## XP_017271581.1 (aconitate hydratase, mitochondrial-like) in Kryptolebias marmoratus

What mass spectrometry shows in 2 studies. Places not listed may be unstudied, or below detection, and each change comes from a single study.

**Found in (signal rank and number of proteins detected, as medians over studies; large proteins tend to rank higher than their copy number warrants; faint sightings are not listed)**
* forebrain [rank 180 of 1200 (1 study)]
* brain [rank 160 of 810 (1 study)]
* liver [rank 480 of 800 (1 study)]